Protein abundance in untreated human glioblastoma stem-like cells (1 to 258 of 3615)

This is the whole-cell proteome of untreated stem-like glioblastoma cells derived from a patient biopsy. The cells were grown as spheres in serum-free DMEM-F12 with B27, EGF and FGF, conditions that maintain a neural stem-like state. Proteins were measured by label-free mass spectrometry as the control condition of a humanin treatment study.

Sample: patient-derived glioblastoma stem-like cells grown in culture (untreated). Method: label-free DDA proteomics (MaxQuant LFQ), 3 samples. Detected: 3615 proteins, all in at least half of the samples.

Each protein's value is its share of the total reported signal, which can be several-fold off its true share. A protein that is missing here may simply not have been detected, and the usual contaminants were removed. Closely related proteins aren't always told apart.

* H2AC18/H2AC20 [Q6FI13] | 61000 ppm
* H2AC14/H2AC12/H2AC6/… [Q99878] | 20000 ppm
* ACTB [P60709] | 20000 ppm
* H2BC9/H2BC18 [Q93079] | 19000 ppm
* H2AC21 [Q8IUE6] | 17000 ppm
* EEF1A1/EEF1A1P5 [P68104] | 15000 ppm
* TUBB4B [P68371] | 13000 ppm
* TUBA1A/TUBA3D/TUBA3C/… [Q71U36] | 11000 ppm
* H4C1 [P62805] | 10000 ppm
* HSP90AB1 [P08238] | 9700 ppm
* H2AX [P16104] | 9500 ppm
* GAPDH [P04406] | 9100 ppm
* H1-4/H1-3 [P10412] | 9000 ppm
* ACTC1/ACTG2/ACTA1/… [P68032] | 8600 ppm
* H3C15 [Q71DI3] | 8100 ppm
* CSE1L [P55060] | 6600 ppm
* TUBB2B [Q9BVA1] | 6300 ppm
* RPS27A/UBC [P62979] | 6300 ppm
* NPM1 [P06748] | 6200 ppm
* PPIA [P62937] | 6000 ppm
* ENO1 [P06733] | 5900 ppm
* MIF [P14174] | 5300 ppm
* HNRNPK [P61978] | 5200 ppm
* H2BC17/H2BC3 [P23527] | 5100 ppm
* HSPD1 [P10809] | 5000 ppm
* DPYSL5 [Q9BPU6] | 4900 ppm
* YWHAZ [P63104] | 4500 ppm
* LDHB [P07195] | 4500 ppm
* HSPA8 [P11142] | 4400 ppm
* HSP90AA1 [P07900] | 4400 ppm
* CKB [P12277] | 4400 ppm
* H2AZ2/H2AZ1 [Q71UI9] | 4400 ppm
* YWHAE [P62258] | 4300 ppm
* MDH2 [P40926] | 4300 ppm
* HNRNPA2B1 [P22626] | 4300 ppm
* PKM [P14618] | 4100 ppm
* UCHL1 [P09936] | 3900 ppm
* TUBA1B [P68363] | 3800 ppm
* CFL1 [P23528] | 3700 ppm
* RPLP1 [P05386] | 3500 ppm
* TUBB [P07437] | 3400 ppm
* TPI1 [P60174] | 3300 ppm
* SET [Q01105] | 3200 ppm
* STMN1 [P16949] | 3100 ppm
* PRDX1 [Q06830] | 3000 ppm
* NME2/NME2P1 [P22392] | 3000 ppm
* SLC25A5 [P05141] | 3000 ppm
* HNRNPA1L3 [A0A2R8Y4L2] | 3000 ppm
* EEF2 [P13639] | 2900 ppm
* NCL [P19338] | 2800 ppm
* RPLP2 [P05387] | 2800 ppm
* PFN1 [P07737] | 2700 ppm
* SOD1 [P00441] | 2600 ppm
* C1QBP [Q07021] | 2600 ppm
* FABP5 [Q01469] | 2600 ppm
* EIF5A/EIF5AL1 [P63241] | 2500 ppm
* PGK1 [P00558] | 2500 ppm
* DPYSL2 [Q16555] | 2500 ppm
* RAN [P62826] | 2400 ppm
* TXN [P10599] | 2400 ppm
* LDHA [P00338] | 2400 ppm
* HNRNPU [Q00839] | 2300 ppm
* PGLS [O95336] | 2300 ppm
* HSP90B1 [P14625] | 2300 ppm
* PTBP1 [P26599] | 2300 ppm
* FASN [P49327] | 2200 ppm
* HSPE1 [P61604] | 2200 ppm
* S100B [P04271] | 2200 ppm
* TUBB8 [Q3ZCM7] | 2100 ppm
* DBI [P07108] | 2100 ppm
* RPS13 [P62277] | 2100 ppm
* HNRNPC [G3V4C1] | 2000 ppm
* CCT6A [P40227] | 1900 ppm
* HNRNPD [Q14103] | 1900 ppm
* P4HB [P07237] | 1900 ppm
* H3-3A [P84243] | 1900 ppm
* HNRNPH1 [P31943] | 1900 ppm
* PTGES3 [Q15185] | 1900 ppm
* ALDOA [P04075] | 1800 ppm
* FKBP9 [O95302] | 1800 ppm
* RPS5 [P46782] | 1700 ppm
* ATP5F1A [P25705] | 1700 ppm
* RPS3A [P61247] | 1700 ppm
* RPLP0/RPLP0P6 [P05388] | 1700 ppm
* TMSB10 [P63313] | 1700 ppm
* RPS20 [P60866] | 1700 ppm
* PDIA3 [P30101] | 1600 ppm
* BANF1 [O75531] | 1600 ppm
* HNRNPAB [Q99729] | 1500 ppm
* EEF1B2 [P24534] | 1500 ppm
* CALR [P27797] | 1500 ppm
* PGD [P52209] | 1500 ppm
* BOP1 [Q14137] | 1400 ppm
* TUBB4A [P04350] | 1400 ppm
* ANP32A [P39687] | 1400 ppm
* ATP5F1B [P06576] | 1400 ppm
* NAP1L1 [P55209] | 1400 ppm
* TKT [P29401] | 1400 ppm
* PTMA [P06454] | 1400 ppm
* PARK7 [Q99497] | 1400 ppm
* CALM3/CALM2/CALM1 [P0DP25] | 1400 ppm
* RPL31 [P62899] | 1400 ppm
* CANX [P27824] | 1400 ppm
* RPS17 [P08708] | 1400 ppm
* RPSA/RPSA2 [P08865] | 1400 ppm
* VIM [P08670] | 1300 ppm
* TUBB6 [Q9BUF5] | 1300 ppm
* RPS28 [P62857] | 1300 ppm
* S100A1 [P23297] | 1300 ppm
* RPS10 [A0A1W2PQS6] | 1300 ppm
* RPS7 [P62081] | 1300 ppm
* PCBP1 [Q15365] | 1300 ppm
* HMGB1/HMGB1P1 [P09429] | 1300 ppm
* PCBP2 [Q15366] | 1300 ppm
* DDX5 [P17844] | 1300 ppm
* YWHAQ [P27348] | 1200 ppm
* RANBP1 [P43487] | 1200 ppm
* YWHAG [P61981] | 1200 ppm
* PEBP1 [P30086] | 1200 ppm
* EEF1D [P29692] | 1200 ppm
* NONO [Q15233] | 1200 ppm
* LRRC59 [Q96AG4] | 1200 ppm
* PGAM1 [P18669] | 1100 ppm
* RPS25 [P62851] | 1100 ppm
* RPS12 [P25398] | 1100 ppm
* MATR3 [P43243] | 1100 ppm
* MARCKS [P29966] | 1100 ppm
* TAF15 [Q92804] | 1100 ppm
* RPS19 [P39019] | 1100 ppm
* GPNMB [Q14956] | 1100 ppm
* HSPA9 [P38646] | 1100 ppm
* OBSCN [Q5VST9] | 1100 ppm
* ERAS [Q7Z444] | 1100 ppm
* RPL23A [P62750] | 1100 ppm
* TUBA1C [F5H5D3] | 1000 ppm
* EIF4H [Q15056] | 1000 ppm
* SFPQ [P23246] | 1000 ppm
* EEF1G [P26641] | 1000 ppm
* CBR1 [P16152] | 1000 ppm
* NME1 [P15531] | 1000 ppm
* AHSA1 [O95433] | 1000 ppm
* HMGB2 [P26583] | 1000 ppm
* CYCS [P99999] | 1000 ppm
* SYNCRIP [O60506] | 1000 ppm
* HSPA5 [P11021] | 1000 ppm
* UBA1 [P22314] | 1000 ppm
* BZW2 [Q9Y6E2] | 1000 ppm
* HNRNPL [P14866] | 990 ppm
* YBX1 [P67809] | 970 ppm
* ALDOC [P09972] | 970 ppm
* CCT5 [P48643] | 970 ppm
* SLC25A3 [Q00325] | 970 ppm
* H1-2 [P16403] | 960 ppm
* APEX1 [P27695] | 960 ppm
* ST13/ST13P5 [P50502] | 950 ppm
* PA2G4 [Q9UQ80] | 950 ppm
* XRCC6 [P12956] | 940 ppm
* PHB1 [P35232] | 940 ppm
* HNRNPR [O43390] | 940 ppm
* QPRT [Q15274] | 930 ppm
* HADH [Q16836] | 920 ppm
* YWHAB [P31946] | 920 ppm
* SERBP1 [Q8NC51] | 920 ppm
* RPS4X [P62701] | 920 ppm
* KHDRBS1 [Q07666] | 910 ppm
* HADHA [P40939] | 910 ppm
* GOT2 [P00505] | 910 ppm
* PPIB [P23284] | 910 ppm
* SRSF3 [P84103] | 910 ppm
* SHMT2 [P34897] | 910 ppm
* UBE2N/UBE2NL [P61088] | 900 ppm
* RPS18 [P62269] | 900 ppm
* VCP [P55072] | 900 ppm
* PRKDC [P78527] | 890 ppm
* PHGDH [O43175] | 890 ppm
* HDAC2 [Q92769] | 890 ppm
* ALYREF [Q86V81] | 880 ppm
* CCT2 [P78371] | 870 ppm
* RPL12 [P30050] | 870 ppm
* CS [O75390] | 870 ppm
* PSMD13 [Q9UNM6] | 870 ppm
* MDH1 [P40925] | 860 ppm
* DHX9 [Q08211] | 850 ppm
* GLO1 [Q04760] | 850 ppm
* HINT1 [P49773] | 840 ppm
* RBMX [P38159] | 840 ppm
* XRCC5 [P13010] | 840 ppm
* RPS3 [P23396] | 840 ppm
* TXNDC5 [Q8NBS9] | 840 ppm
* PDIA6 [Q15084] | 830 ppm
* EIF4A1 [P60842] | 830 ppm
* TRIM4 [Q9C037] | 830 ppm
* RPL8 [P62917] | 830 ppm
* HNRNPM [P52272] | 830 ppm
* GSTP1 [P09211] | 830 ppm
* PFKM [P08237] | 820 ppm
* SUMO2 [P61956] | 820 ppm
* FAU [P62861] | 820 ppm
* ERH [P84090] | 810 ppm
* RBBP7 [Q16576] | 810 ppm
* HNRNPA3 [P51991] | 800 ppm
* RPS2 [P15880] | 800 ppm
* UBE2L3/UBE2L5 [P68036] | 800 ppm
* RPL5 [P46777] | 790 ppm
* KPNB1 [Q14974] | 790 ppm
* SRSF7 [Q16629] | 780 ppm
* ARHGDIA [P52565] | 770 ppm
* CCT7 [Q99832] | 770 ppm
* SSB [P05455] | 770 ppm
* RPS6 [P62753] | 770 ppm
* CLTC [Q00610] | 760 ppm
* PDIA4 [P13667] | 760 ppm
* RPS14 [P62263] | 760 ppm
* CBX3 [Q13185] | 760 ppm
* PRDX6 [P30041] | 760 ppm
* PRKAR2A [P13861] | 760 ppm
* LMNB1 [P20700] | 750 ppm
* RPL29 [P47914] | 740 ppm
* PRKCSH [P14314] | 720 ppm
* AK2 [P54819] | 720 ppm
* SEC22B [O75396] | 720 ppm
* RPL26 [P61254] | 720 ppm
* GPI [P06744] | 720 ppm
* PRDX2 [P32119] | 710 ppm
* PPP2R1A [P30153] | 710 ppm
* ACAT2 [Q9BWD1] | 710 ppm
* RPL17 [P18621] | 700 ppm
* RBBP4 [Q09028] | 700 ppm
* NACA [Q13765] | 690 ppm
* TUFM [P49411] | 690 ppm
* MAP2 [A0A024R3Z1] | 690 ppm
* SRP14 [P37108] | 690 ppm
* RPL23 [P62829] | 690 ppm
* PGRMC1 [O00264] | 680 ppm
* PABPC1 [P11940] | 670 ppm
* GANAB [Q14697] | 670 ppm
* RPN2 [P04844] | 670 ppm
* RPL11 [P62913] | 670 ppm
* SSBP1 [Q04837] | 670 ppm
* SRSF6 [Q13247] | 660 ppm
* PPP2CB [P62714] | 660 ppm
* PARP1 [P09874] | 660 ppm
* SEPTIN7 [Q16181] | 650 ppm
* LOC400499 [A0A8Q3SIG1] | 650 ppm
* RPL27A [P46776] | 650 ppm
* RPL22 [P35268] | 650 ppm
* UBE2I [P63279] | 650 ppm
* PEPD [P12955] | 640 ppm
* PCNA [P12004] | 640 ppm
* TMPO [P42166] | 640 ppm
* MYL6 [G8JLA2] | 640 ppm
* SLC25A10 [Q9UBX3] | 640 ppm
* AKR1B1 [P15121] | 630 ppm
* MCM4 [P33991] | 630 ppm
* SRSF1 [Q07955] | 630 ppm
* RPS15 [P62841] | 630 ppm
* CUTA [O60888] | 630 ppm
* FDFT1 [P37268] | 620 ppm

Histones, actin, tubulins, translation elongation factors, chaperones and glycolytic enzymes dominate the top of the list. Proteins typical of neural progenitors and immature neurons rank highly, including DPYSL5, UCHL1, creatine kinase B, stathmin and tubulin beta-2B. Values are percentage shares of the total measured signal, not absolute amounts, and the replicates are repeat cultures of a single patient-derived line.